# DUSP12 – protein-tyrosine-phosphatase in Sus scrofa

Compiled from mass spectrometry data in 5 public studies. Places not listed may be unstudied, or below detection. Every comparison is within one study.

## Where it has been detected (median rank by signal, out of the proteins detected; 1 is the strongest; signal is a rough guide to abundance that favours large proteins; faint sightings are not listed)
  pancreas: #3200 of 6500 (2 studies, 2300 to 4200)
  pancreatic ductal organoids: #5000 of 8300 (1 study)
  pituitary gland: #4400 of 6400 (1 study)

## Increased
  backfat of Ningxiang barrow pigs | 360 days vs 60 days of age | 1.3× (n=3)